**Plasmodium falciparum Uncharacterized protein (PF3D7_1349500)**

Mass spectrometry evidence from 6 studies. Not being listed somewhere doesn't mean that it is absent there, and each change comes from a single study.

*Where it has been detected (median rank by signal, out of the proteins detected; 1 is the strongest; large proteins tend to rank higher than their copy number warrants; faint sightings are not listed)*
- gametocytes — no. 1100 of 3300 (2 studies, 850 to 1300)
- cultured cells (Plasmodium falciparum with Homo sapiens) — no. 1300 of 2500 (1 study)
- cultured cells — no. 2100 of 3800 (2 studies, 2000 to 2200)
- asexual blood stage (Plasmodium falciparum with Homo sapiens) — no. 2900 of 5900 (1 study)

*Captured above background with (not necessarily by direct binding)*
- PhIL1-BirA-GFP with biotin vs wild-type 3D7 with biotin, in streptavidin pull-downs from Plasmodium falciparum PfPhIL1-BirA-GFP blood-stage parasites vs streptavidin pull-downs from Plasmodium falciparum 3D7 blood-stage parasites: 2.6x (n=2)